== PA14_56250 Putative enoyl-CoA hydratase/isomerase in Pseudomonas aeruginosa ==

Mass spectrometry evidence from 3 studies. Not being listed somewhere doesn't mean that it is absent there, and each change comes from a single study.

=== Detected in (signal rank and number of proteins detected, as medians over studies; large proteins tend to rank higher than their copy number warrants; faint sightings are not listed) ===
- pellicle biofilm	no. 1300 of 1800 (1 study)

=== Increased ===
- Pseudomonas aeruginosa UCBPP-PA14 cells in MOPS minimal medium | nutrient-replete growth vs 48 h nitrogen starvation | 2.2-fold (n=4)
- Pseudomonas aeruginosa PA14 liquid cultures | 6 h vs 1 h of growth | 1.6-fold (n=4)